**Rps15a-ps3 – 40S ribosomal protein S15a in Rattus norvegicus**

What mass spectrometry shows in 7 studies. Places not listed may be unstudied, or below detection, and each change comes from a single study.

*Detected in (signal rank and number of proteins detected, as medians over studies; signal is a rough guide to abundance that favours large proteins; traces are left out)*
  NR8383 cells [#360 of 6000 (1 study)]
  bone marrow mesenchymal stromal cells [#450 of 7300 (1 study)]
  submandibular gland [#720 of 4700 (1 study)]
  blood [#560 of 1400 (1 study)]
  glomerulus [#1600 of 6200 (1 study)]
  cerebellum molecular layer [#1500 of 5100 (1 study)]
  atrial cardiomyocytes [#1400 of 4400 (1 study)]
  cerebellar white matter [#1700 of 4900 (1 study)]
  kidney tubules [#2200 of 5900 (1 study)]